Homo sapiens B2R6K4 (cDNA, FLJ92996, highly similar to Homo sapiens guanine nucleotide binding protein (G protein), beta polypeptide 1 (GNB1), mRNA)

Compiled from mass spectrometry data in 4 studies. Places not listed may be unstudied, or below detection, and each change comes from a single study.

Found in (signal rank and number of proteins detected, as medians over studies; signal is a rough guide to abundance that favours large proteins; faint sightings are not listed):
- gingival fibroblasts (Homo sapiens with Human alphaherpesvirus 1)  #140 of 5200 (1 study)
- T24 cells  #2700 of 5700 (1 study)

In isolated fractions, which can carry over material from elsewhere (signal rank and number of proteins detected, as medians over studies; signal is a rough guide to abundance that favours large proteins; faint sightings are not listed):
- RPE-1 cells, cell-derived extracellular matrix  #110 of 1200 (1 study)
- monocyte-derived macrophages, cell surface  #180 of 890 (1 study)